**C50F2.3 (Pre-mRNA-splicing factor SYF1), Caenorhabditis elegans**

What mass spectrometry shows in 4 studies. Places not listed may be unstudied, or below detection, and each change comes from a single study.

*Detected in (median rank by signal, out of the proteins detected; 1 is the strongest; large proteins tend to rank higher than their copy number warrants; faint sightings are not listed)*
* larva  rank 1400 of 3300 (1 study)
* dauer larva  rank 1500 of 3100 (1 study)
* whole body  rank 3000 of 5100 (3 studies, 1800 to 3000)

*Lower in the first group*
* whole adult C. elegans worms; daf-2(e1370) vs wild type, both at day 15 of adulthood: 1.6× (n=4)